**Cenpv (Centromere protein V) in Mus musculus (entries 1 to 181 of 363)**

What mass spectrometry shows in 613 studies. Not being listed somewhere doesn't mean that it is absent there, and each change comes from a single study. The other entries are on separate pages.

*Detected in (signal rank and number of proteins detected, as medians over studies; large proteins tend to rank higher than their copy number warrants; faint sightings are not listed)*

- forebrain excitatory neurons [rank 110 of 4700 (1 study)]
- round spermatids [rank 300 of 6100 (2 studies, 250 to 350)]
- dentate gyrus granule cell layer [rank 360 of 3700 (1 study)]
- olfactory bulb [rank 420 of 3600 (3 studies, 130 to 940)]
- testis [rank 640 of 5500 (8 studies, middle half 360 to 1300)]
- intestinal epithelial cells [rank 860 of 7300 (1 study)]
- cortical GFP-negative cells [rank 640 of 3900 (2 studies, 560 to 710)]
- pancreatic islets [rank 770 of 5700 (6 studies, 460 to 1000)]
- hematopoietic progenitor cells [rank 830 of 6600 (1 study)]
- sublingual gland [rank 650 of 3900 (1 study)]
- ileum [rank 820 of 6100 (1 study)]
- submandibular gland [rank 650 of 3900 (1 study)]
- astrocytes [rank 870 of 6800 (2 studies, 490 to 1200)]
- Neuro-2a cells [rank 760 of 5200 (4 studies, 610 to 1600)]
- distal colon [rank 810 of 6000 (1 study)]
- spinal cord stem cell cultures [rank 740 of 4900 (1 study)]
- brown adipose tissue [rank 700 of 4300 (11 studies, middle half 680 to 950)]
- primary neurons [rank 1000 of 9200 (1 study)]
- Paneth cells (Mus musculus with Salmonella enterica) [rank 720 of 4600 (1 study)]
- small intestine epithelium [rank 710 of 4200 (2 studies, 600 to 810)]
- splenic red pulp macrophages [rank 870 of 6400 (1 study)]
- pancreas [rank 910 of 7000 (3 studies, 590 to 1200)]
- Paneth cells [rank 750 of 4600 (1 study)]
- proximal colon [rank 860 of 5900 (1 study)]
- skeletal muscle fibers [rank 370 of 1000 (2 studies, 360 to 380)]
- gastric epithelial cells [rank 760 of 4400 (1 study)]
- forebrain [rank 1000 of 7600 (1 study)]
- microglia [rank 920 of 5800 (8 studies, middle half 750 to 1100)]
- cortical neurons [rank 900 of 5200 (8 studies, middle half 440 to 1200)]
- frontal cortex [rank 940 of 5400 (2 studies, 740 to 1100)]
- cerebellum [rank 800 of 3500 (12 studies, middle half 560 to 930)]
- podocytes [rank 820 of 3500 (1 study)]
- liver-recruited macrophages [rank 950 of 4600 (1 study)]
- cortical neurons (Mus musculus with West Nile virus) [rank 970 of 4800 (1 study)]
- circle of Willis [rank 900 of 4000 (1 study)]
- reprogrammed hepatocytes [rank 890 of 3800 (1 study)]
- cultured microglia [rank 1200 of 7000 (1 study)]
- intestinal organoids [rank 1000 of 4600 (3 studies, 920 to 1000)]
- Y1 cells [rank 860 of 3400 (1 study)]
- cecum [rank 980 of 4200 (1 study)]
- right ventricle [rank 1000 of 4600 (3 studies, 860 to 1200)]
- tendon [rank 840 of 3000 (2 studies, 720 to 960)]
- kidney glomerulus [rank 1500 of 8800 (1 study)]
- kidney tubules [rank 1200 of 6100 (2 studies, 1000 to 1400)]
- jejunum [rank 1200 of 5400 (3 studies, 1000 to 2100)]
- adipose tissue [rank 1300 of 6500 (1 study)]
- neural retina [rank 1300 of 6200 (2 studies, 750 to 1800)]
- gastruloids [rank 1100 of 5000 (1 study)]
- peritoneal macrophages [rank 1300 of 6800 (1 study)]
- kidney cortex [rank 690 of 1800 (1 study)]
- ovary [rank 1400 of 6900 (2 studies, 950 to 1800)]
- thoracic aorta [rank 1100 of 4400 (2 studies, 460 to 1700)]
- Hoxb8-FL cells [rank 850 of 2600 (1 study)]
- spermatocytes [rank 1400 of 7000 (1 study)]
- colon epithelium (Mus musculus with Citrobacter rodentium) [rank 1300 of 6300 (1 study)]
- alveolar type 2 cells [rank 1000 of 3700 (1 study)]
- soleus muscle [rank 1200 of 4900 (4 studies, 820 to 1300)]
- EpH4 cells [rank 730 of 1800 (1 study)]
- hippocampus [rank 1100 of 4300 (40 studies, middle half 900 to 1400)]
- nucleus pulposus [rank 1100 of 4300 (1 study)]
- cerebral cortex [rank 1200 of 4500 (15 studies, middle half 840 to 1500)]
- lacrimal gland [rank 660 of 1500 (1 study)]
- muscle [rank 1000 of 3500 (2 studies, 740 to 1300)]
- intestinal crypt (Paneth cell-enriched) [rank 550 of 1000 (1 study)]
- colon enterocytes [rank 680 of 1500 (1 study)]
- abscess interface (Mus musculus with Staphylococcus aureus) [rank 830 of 2200 (1 study)]
- intestinal crypts [rank 1100 of 3800 (2 studies, 350 to 1800)]
- small cell lung cancer cells [rank 1300 of 5700 (1 study)]
- hippocampal CA pyramidal cell layer [rank 1100 of 3800 (1 study)]
- muscle-tendon junction [rank 1000 of 3400 (1 study)]
- BV-2 cells [rank 1400 of 6100 (4 studies, 1200 to 2600)]
- striatum [rank 1300 of 5200 (8 studies, middle half 940 to 1700)]
- nucleus accumbens [rank 740 of 1700 (2 studies, 720 to 760)]
- LLC cells [rank 1300 of 5500 (1 study)]
- colon absorptive progenitor cells [rank 740 of 1600 (1 study)]
- CGR8 cells [rank 1400 of 6000 (1 study)]
- intestinal villus [rank 590 of 1000 (1 study)]
- liver [rank 1300 of 4900 (81 studies, middle half 980 to 1600)]
- left ventricle [rank 1300 of 4600 (5 studies, 670 to 1400)]
- preCFU-E bone marrow progenitors [rank 1300 of 4400 (1 study)]
- motor cortex [rank 860 of 2100 (1 study)]
- subcutaneous white adipose tissue [rank 1600 of 7100 (2 studies, 1200 to 2000)]
- cancer-associated fibroblasts [rank 1400 of 5500 (1 study)]
- cortical cultures (Mus musculus with Human alphaherpesvirus 1) [rank 1200 of 4100 (1 study)]
- MutuDC cells [rank 1500 of 6400 (1 study)]
- kidney [rank 1400 of 5100 (23 studies, middle half 1200 to 1900)]
- intestine [rank 1500 of 6000 (4 studies, 660 to 3000)]
- cortical cultures [rank 1200 of 4200 (1 study)]
- prefrontal cortex [rank 1400 of 5600 (4 studies, 900 to 1800)]
- quadriceps muscle [rank 1200 of 4000 (3 studies, 880 to 1800)]
- Hepa 1-6 cells [rank 1500 of 6100 (2 studies, 900 to 2100)]
- hypothalamus [rank 1500 of 6000 (7 studies, 1100 to 2200)]
- retina [rank 1200 of 3800 (12 studies, middle half 960 to 1400)]
- colon crypt stem cells [rank 780 of 1600 (1 study)]
- colon [rank 1200 of 3400 (11 studies, middle half 880 to 1500)]
- brain [rank 1400 of 5100 (39 studies, middle half 1100 to 1700)]
- LM3 cells [rank 1500 of 5800 (1 study)]
- hepatocytes [rank 1500 of 5300 (4 studies, 560 to 2400)]
- lung endothelial cells [rank 610 of 900 (1 study)]
- dentate gyrus [rank 1200 of 3800 (2 studies, 920 to 1600)]
- thalamus [rank 1900 of 8800 (1 study)]
- inhibitory forebrain neurons [rank 1300 of 3800 (1 study)]
- hepatoma cells [rank 1900 of 8600 (1 study)]
- prostate [rank 1100 of 3100 (2 studies, 940 to 1300)]
- lung adenocarcinoma cells [rank 1600 of 5500 (1 study)]
- hippocampal neurons [rank 1800 of 7300 (2 studies, 1700 to 2000)]
- cortex [rank 1200 of 3400 (2 studies, 1200 to 1300)]
- cortical thymic epithelial cells [rank 1200 of 2900 (1 study)]
- heart [rank 1400 of 4200 (24 studies, middle half 1100 to 1700)]
- pluripotent stem cells [rank 1800 of 7000 (1 study)]
- pancreatic cancer cells [rank 1900 of 7100 (1 study)]
- lung [rank 1700 of 5700 (16 studies, middle half 1200 to 2400)]
- lung tumor [rank 1600 of 5000 (2 studies, 530 to 2700)]
- neuroblastoma tumor [rank 2100 of 8200 (2 studies, 830 to 3300)]
- kidney abscess (Mus musculus with Staphylococcus aureus) [rank 1000 of 2100 (1 study)]
- preMegE bone marrow progenitors [rank 1500 of 4200 (1 study)]
- brain endothelial cells [rank 1500 of 4300 (5 studies, 510 to 2300)]
- colon (Mus musculus with Citrobacter rodentium) [rank 1600 of 4700 (1 study)]
- gonadal adipose tissue [rank 1900 of 6400 (1 study)]
- cone photoreceptors [rank 780 of 1100 (1 study)]
- MIN6 cells [rank 2200 of 8300 (1 study)]
- subcutaneous adipose tissue [rank 1900 of 6200 (2 studies, 1700 to 2100)]
- iKras PDAC cells [rank 1700 of 5100 (1 study)]
- heart left ventricle [rank 1300 of 2900 (3 studies, 840 to 1700)]
- embryonic stem cells [rank 1700 of 4900 (23 studies, middle half 1500 to 2000)]
- Hoxb8 progenitor cells [rank 1700 of 4800 (1 study)]
- NSC-34 cells [rank 1900 of 6300 (1 study)]
- neocortex [rank 1800 of 5100 (1 study)]
- spinal cord neural stem cells [rank 1800 of 5400 (1 study)]
- suprachiasmatic nucleus [rank 960 of 1500 (1 study)]
- hippocampal graft (Homo sapiens with Mus musculus) [rank 2200 of 7600 (1 study)]
- tibialis anterior muscle [rank 1200 of 2400 (2 studies, 650 to 1800)]
- Purkinje cells [rank 1300 of 2600 (1 study)]
- cardiomyocytes [rank 1100 of 1800 (3 studies, 910 to 1100)]
- dorsal root ganglion [rank 2200 of 7900 (3 studies, 2000 to 2600)]
- gastrocnemius muscle [rank 1500 of 3400 (5 studies, 780 to 1600)]
- cortico-hippocampal neurons [rank 1600 of 4000 (1 study)]
- skeletal muscle [rank 1400 of 3200 (12 studies, middle half 1200 to 1900)]
- mast cells [rank 2100 of 6600 (1 study)]
- naive CD8+ T cells [rank 1700 of 4700 (2 studies, 1700 to 1800)]
- epididymal white adipose tissue [rank 1900 of 5500 (4 studies, 1400 to 2200)]
- glomerulus [rank 1800 of 5100 (4 studies, 1200 to 2200)]
- small intestine [rank 2000 of 6000 (2 studies, 770 to 3200)]
- spleen [rank 2300 of 7800 (8 studies, middle half 2000 to 2900)]
- retinal progenitor cells [rank 1800 of 4700 (1 study)]
- stomach [rank 2300 of 7700 (3 studies, 1100 to 2900)]
- ear dermis [rank 1200 of 2000 (1 study)]
- mIMCD-3 cells [rank 1800 of 4700 (1 study)]
- aortic root [rank 1300 of 2400 (1 study)]
- MEF cells [rank 1900 of 5100 (1 study)]
- spermatogonia [rank 2100 of 5900 (2 studies, 1600 to 2500)]
- CD4+ T cells [rank 2300 of 7100 (7 studies, 1800 to 3700)]
- bone marrow [rank 2000 of 5700 (2 studies, 1700 to 2400)]
- RAW264.7 cells [rank 1700 of 4000 (2 studies, 1300 to 2200)]
- AML12 cells [rank 1700 of 4100 (3 studies, 910 to 2000)]
- primary myoblasts [rank 1900 of 5000 (2 studies, 1500 to 2400)]
- ventral tegmental area [rank 1600 of 3200 (1 study)]
- AML cells [rank 2100 of 5600 (1 study)]
- GT1-7 cells [rank 1800 of 4200 (1 study)]
- cytotoxic T cells [rank 2300 of 6600 (5 studies, 2100 to 3000)]
- pancreatic cancer organoids [rank 2000 of 5100 (1 study)]
- lineage-negative bone marrow cells [rank 1800 of 4000 (1 study)]
- immortalized bone marrow-derived macrophages [rank 1900 of 4300 (4 studies, 1300 to 2300)]
- fetal liver HSPCs [rank 1800 of 3800 (1 study)]
- visceral adipose tissue [rank 2300 of 6300 (2 studies, 2000 to 2600)]
- back skin dermis [rank 1300 of 1900 (1 study)]
- aorta [rank 1900 of 4400 (3 studies, 1300 to 2600)]
- kidney (Mus musculus with Mouse kidney parvovirus) [rank 1300 of 2100 (1 study)]
- brainstem [rank 2100 of 5000 (2 studies, 2000 to 2100)]
- sciatic nerve [rank 2400 of 6700 (4 studies, 1700 to 3300)]
- lung neutrophils [rank 1800 of 3800 (1 study)]
- IMG microglial cells [rank 2600 of 7700 (2 studies, 2500 to 2700)]
- RIL-175 cells [rank 1300 of 1900 (1 study)]
- late 2-cell embryo [rank 2200 of 5200 (2 studies, 2000 to 2400)]
- alveolar macrophages [rank 1900 of 4000 (1 study)]
- heart infarct border zone [rank 1600 of 2900 (1 study)]
- large intestine [rank 2600 of 7300 (1 study)]
- naive CD4+ T cells [rank 2000 of 4500 (1 study)]
- peritoneal mast cells [rank 2100 of 4700 (1 study)]
- back skin [rank 1800 of 3600 (1 study)]
- diaphragm [rank 2400 of 6100 (1 study)]